## Danio rerio rab21 (Ras-related protein Rab-21)

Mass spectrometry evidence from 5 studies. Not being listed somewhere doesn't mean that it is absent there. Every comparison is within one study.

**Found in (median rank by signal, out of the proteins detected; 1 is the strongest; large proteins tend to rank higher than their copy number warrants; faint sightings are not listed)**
* embryo [rank 1800 of 7700 (1 study)]
* PAC2 cells [rank 2200 of 6400 (1 study)]
* liver [rank 2000 of 5200 (1 study)]
* ventricle [rank 2700 of 5000 (1 study)]
* atrium [rank 3000 of 5300 (1 study)]
* larva [rank 3500 of 6000 (1 study)]